**PDHX Dihydrolipoamide acetyltransferase component of pyruvate dehydrogenase complex in Macaca mulatta**

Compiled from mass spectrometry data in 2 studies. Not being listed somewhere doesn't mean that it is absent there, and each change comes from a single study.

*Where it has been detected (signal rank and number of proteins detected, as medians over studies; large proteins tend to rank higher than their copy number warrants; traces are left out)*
frontal pole: no. 620 of 6000 (1 study)
primary visual cortex: no. 660 of 1200 (1 study)
entorhinal cortex: no. 740 of 1300 (1 study)
thymus: no. 1900 of 6800 (1 study)
ileocecum: no. 2100 of 5300 (1 study)
carotid artery: no. 3000 of 4500 (1 study)